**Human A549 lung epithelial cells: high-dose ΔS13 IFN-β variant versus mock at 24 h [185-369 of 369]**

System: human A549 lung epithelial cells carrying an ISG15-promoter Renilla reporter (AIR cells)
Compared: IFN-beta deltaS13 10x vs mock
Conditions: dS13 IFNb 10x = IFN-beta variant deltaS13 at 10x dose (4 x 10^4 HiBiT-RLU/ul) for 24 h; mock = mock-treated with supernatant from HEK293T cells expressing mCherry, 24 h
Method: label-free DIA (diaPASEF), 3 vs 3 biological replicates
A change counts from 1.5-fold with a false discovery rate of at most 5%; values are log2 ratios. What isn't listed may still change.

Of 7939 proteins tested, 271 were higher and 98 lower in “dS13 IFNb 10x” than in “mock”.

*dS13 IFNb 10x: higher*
gene,description,log2_fold_change
APOBEC3F,DNA dC->dU-editing enzyme APOBEC-3F,+1.7
PNPT1,"Polyribonucleotide nucleotidyltransferase 1, mitochondrial",+1.7
IRF1,Interferon regulatory factor 1,+1.7
HLA-A,"HLA class I histocompatibility antigen, A alpha chain",+1.7
TRIM38,E3 ubiquitin-protein ligase TRIM38,+1.7
TMEM62,Transmembrane protein 62,+1.7
TENT5A,Terminal nucleotidyltransferase 5A,+1.7
CASP4,Caspase-4,+1.7
CD38,ADP-ribosyl cyclase/cyclic ADP-ribose hydrolase 1,+1.7
NUB1,NEDD8 ultimate buster 1,+1.6
ZNFX1,NFX1-type zinc finger-containing protein 1,+1.6
NR4A1,Nuclear receptor subfamily 4immunitygroup A member 1,+1.5
FAM111A,Serine protease FAM111A,+1.5
PI4K2B,Phosphatidylinositol 4-kinase type 2-beta,+1.4
SPATS2L,SPATS2-like protein,+1.4
CASP7,Caspase-7,+1.4
MASTL,Serine/threonine-protein kinase greatwall,+1.4
PANX1,Pannexin-1,+1.4
RBM43,RNA-binding protein 43,+1.4
FYTTD1,UAP56-interacting factor,+1.4
GPT2,Alanine aminotransferase 2,+1.4
CSF1,Macrophage colony-stimulating factor 1,+1.4
GBP2,Guanylate-binding protein 2,+1.3
TBC1D1,TBC1 domain family member 1,+1.3
EIF2AK2,"Interferon-induced, double-stranded RNA-activated protein kinase",+1.3
MLKL,Mixed lineage kinase domain-like protein,+1.3
PSME1,Proteasome activator complex subunit 1,+1.3
RBCK1,RanBP-type and C3HC4-type zinc finger-containing protein 1,+1.3
SLC16A3,Monocarboxylate transporter 4,+1.3
OPTN,Optineurin,+1.3
C1S,Complement C1s subcomponent,+1.3
TRIM25,E3 ubiquitin/ISG15 ligase TRIM25,+1.3
LDLR,Low-density lipoprotein receptor,+1.3
HEXD,Hexosaminidase D,+1.2
ZCCHC2,Zinc finger CCHC domain-containing protein 2,+1.2
CYTH1,Cytohesin-1,+1.2
CNP,"2',3'-cyclic-nucleotide 3'-phosphodiesterase",+1.2
TMEM132A,Transmembrane protein 132A,+1.2
RAB43,Ras-related protein Rab-43,+1.2
CMTR1,Cap-specific mRNA (nucleoside-2'-O-)-methyltransferase 1,+1.2
CDKL5,Cyclin-dependent kinase-like 5,+1.1
PRR5,Proline-rich protein 5,+1.1
SLFN5,Schlafen family member 5,+1.1
ARL5B,ADP-ribosylation factor-like protein 5B,+1.1
ICAM1,Intercellular adhesion molecule 1,+1.1
LOXL2,Lysyl oxidase homolog 2,+1.1
JAK2,Tyrosine-protein kinase JAK2,+1.0
PLAUR,Urokinase plasminogen activator surface receptor,+1.0
CTSL,Procathepsin L,+1.0
RRBP1,Ribosome-binding protein 1,+1.0
RUBCN,Run domain Beclin-1-interacting and cysteine-rich domain-containing protein,+1.0
TRADD,Tumor necrosis factor receptor type 1-associated DEATH domain protein,+1.0
MYD88,Myeloid differentiation primary response protein MyD88,+1.0
B3GNT7,"UDP-GlcNAc:betaGal beta-1,3-N-acetylglucosaminyltransferase 7",+1.0
WWC1,Protein KIBRA,+1.0
CFH,Complement factor H,+1.0
SLC25A28,Mitoferrin-2,+1.0
COL4A2,Collagen alpha-2(IV) chain,+1.0
TRIM26,Tripartite motif-containing protein 26,+1.0
KIAA1217,Sickle tail protein homolog,+1.0
CA13,Carbonic anhydrase 13,+0.9
ST8SIA4,"CMP-N-acetylneuraminate-poly-alpha-2,8-sialyltransferase",+0.9
FAM135A,Protein FAM135A,+0.9
GSDMD,Gasdermin-D,+0.9
DNPEP,Aspartyl aminopeptidase,+0.9
SERPINE1,Plasminogen activator inhibitor 1,+0.9
ACTN3,Alpha-actinin-3,+0.9
NAMPT,Nicotinamide phosphoribosyltransferase,+0.9
ETV6,Transcription factor ETV6,+0.9
BLTP3A,Bridge-like lipid transfer protein family member 3A,+0.9
PCSK9,Proprotein convertase subtilisin/kexin type 9,+0.9
JAG1,Protein jagged-1,+0.9
GATA6,Transcription factor GATA-6,+0.9
GPR180,Integral membrane protein GPR180,+0.9
USP42,Ubiquitin carboxyl-terminal hydrolase 42,+0.9
SERPINI1,Neuroserpin,+0.9
ERAP1,Endoplasmic reticulum aminopeptidase 1,+0.9
CALCOCO2,Calcium-binding and coiled-coil domain-containing protein 2,+0.9
SPRY4,Protein sprouty homolog 4,+0.9
BLZF1,Golgin-45,+0.9
STS,Steryl-sulfatase,+0.9
DGLUCY,"D-glutamate cyclase, mitochondrial",+0.9
PLEKHN1,Pleckstrin homology domain-containing family N member 1,+0.9
RPS6KC1,Ribosomal protein S6 kinase delta-1,+0.9
CLTCL1,Clathrin heavy chain 2,+0.8
FLRT3,Leucine-rich repeat transmembrane protein FLRT3,+0.8
RNF31,E3 ubiquitin-protein ligase RNF31,+0.8
ADAR,Double-stranded RNA-specific adenosine deaminase,+0.8
NECTIN2,Nectin-2,+0.8
FAS,Tumor necrosis factor receptor superfamily member 6,+0.8
PAPPA,Pappalysin-1,+0.8
BCO1,"Beta,beta-carotene 15,15'-dioxygenase",+0.8
CBR3,Carbonyl reductase [NADPH] 3,+0.8
TRIM5,Tripartite motif-containing protein 5,+0.8
FMR1,Fragile X messenger ribonucleoprotein 1,+0.8
CASP10,Caspase-10,+0.8
LMO7,LIM domain only protein 7,+0.8
PSME2,Proteasome activator complex subunit 2,+0.8
AZI2,5-azacytidine-induced protein 2,+0.8
CHMP5,Charged multivesicular body protein 5,+0.8
NAPA,Alpha-soluble NSF attachment protein,+0.8
AKAP12,A-kinase anchor protein 12,+0.8
EHD4,EH domain-containing protein 4,+0.8
PLXNA2,Plexin-A2,+0.8
LRP10,Low-density lipoprotein receptor-related protein 10,+0.8
ANKFY1,Rabankyrin-5,+0.8
PXK,PX domain-containing protein kinase-like protein,+0.8
ITM2B,Integral membrane protein 2B,+0.8
FBXO6,F-box only protein 6,+0.8
TGFBR3,Transforming growth factor beta receptor type 3,+0.8
LACTBL1,Putative beta-lactamase-like 1,+0.8
PTK2B,Protein-tyrosine kinase 2-beta,+0.8
ZFP36,mRNA decay activator protein ZFP36,+0.8
GTPBP1,GTP-binding protein 1,+0.7
LCOR,Ligand-dependent corepressor,+0.7
SH3BP1,SH3 domain-binding protein 1,+0.7
SEMA4B,Semaphorin-4B,+0.7
NCOA7,Nuclear receptor coactivator 7,+0.7
PCLAF,PCNA-associated factor,+0.7
UNC93B1,Protein unc-93 homolog B1,+0.7
MUC13,Mucin-13,+0.7
IRF2BPL,Probable E3 ubiquitin-protein ligase IRF2BPL,+0.7
NT5E,5'-nucleotidase,+0.7
BAZ1A,Bromodomain adjacent to zinc finger domain protein 1A,+0.7
PHACTR4,Phosphatase and actin regulator 4,+0.7
DOCK4,Dedicator of cytokinesis protein 4,+0.7
AXL,Tyrosine-protein kinase receptor UFO,+0.7
EXT1,Exostosin-1,+0.7
DENND5A,DENN domain-containing protein 5A,+0.7
SLC12A7,Solute carrier family 12 member 7,+0.7
CASP8,Caspase-8,+0.7
SETX,Probable helicase senataxin,+0.7
P4HA1,Prolyl 4-hydroxylase subunit alpha-1,+0.7
NUDCD1,NudC domain-containing protein 1,+0.7
TLK2,Serine/threonine-protein kinase tousled-like 2,+0.6
GSTK1,Glutathione S-transferase kappa 1,+0.6
UEVLD,Ubiquitin-conjugating enzyme E2 variant 3,+0.6
FN1,Fibronectin,+0.6
PLOD2,"Procollagen-lysine,2-oxoglutarate 5-dioxygenase 2",+0.6
TNFAIP1,BTB/POZ domain-containing adapter for CUL3-mediated RhoA degradation protein 2,+0.6
ZBTB20,Zinc finger and BTB domain-containing protein 20,+0.6
ALPK1,Alpha-protein kinase 1,+0.6
DNAJA1,DnaJ homolog subfamily A member 1,+0.6
CCDC71L,Coiled-coil domain-containing protein 71L,+0.6
CDH1,Cadherin-1,+0.6
USP15,Ubiquitin carboxyl-terminal hydrolase 15,+0.6
DIP2B,Disco-interacting protein 2 homolog B,+0.6
SEC24D,Protein transport protein Sec24D,+0.6
STX17,Syntaxin-17,+0.6
SPTLC2,Serine palmitoyltransferase 2,+0.6
STAT3,Signal transducer and activator of transcription 3,+0.6
RBMS2,"RNA-binding motif, single-stranded-interacting protein 2",+0.6
EIF2AK1,Eukaryotic translation initiation factor 2-alpha kinase 1,+0.6
XRN1,5'-3' exoribonuclease 1,+0.6
GNB4,Guanine nucleotide-binding protein subunit beta-4,+0.6
ENPP1,Ectonucleotide pyrophosphatase/phosphodiesterase family member 1,+0.6
SLC2A14,"Solute carrier family 2, facilitated glucose transporter member 14",+0.6
GTPBP2,GTP-binding protein 2,+0.6

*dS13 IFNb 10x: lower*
gene,protein_name,log2_fold_change
GNL3L,Guanine nucleotide-binding protein-like 3-like protein,-0.7
SMDT1,"Essential MCU regulator, mitochondrial",-0.7
CHKA,Choline kinase alpha,-0.7
SFR1,Swi5-dependent recombination DNA repair protein 1 homolog,-0.7
CTSH,Pro-cathepsin H,-0.6
TGFBR1,TGF-beta receptor type-1,-0.6
MAGED1,Melanoma-associated antigen D1,-0.6
DNAJB2,DnaJ homolog subfamily B member 2,-0.6
CNTN1,Contactin-1,-0.6
CHRAC1,Chromatin accessibility complex protein 1,-0.6
CEP78,Centrosomal protein of 78 kDa,-0.6
ACO1,Cytoplasmic aconitate hydratase,-0.6
PREPL,Prolyl endopeptidase-like,-0.6
ECD,Protein ecdysoneless homolog,-0.6
CEP55,Centrosomal protein of 55 kDa,-0.6
SLC4A7,Sodium bicarbonate cotransporter 3,-0.6
CTSC,Dipeptidyl peptidase 1,-0.6
LSS,Lanosterol synthase,-0.6
PDK3,"[Pyruvate dehydrogenase (acetyl-transferring)] kinase isozyme 3, mitochondrial",-0.6
SAT2,Thialysine N-epsilon-acetyltransferase,-0.6
TMBIM6,Bax inhibitor 1,-0.6
RIPOR1,Rho family-interacting cell polarization regulator 1,-0.6
TYMS,Thymidylate synthase,-0.6
RBKS,Ribokinase,-0.6
MLLT11,Protein AF1q,-0.6
EPB41L4B,Band 4.1-like protein 4B,-0.6
POLD4,DNA polymerase delta subunit 4,-0.6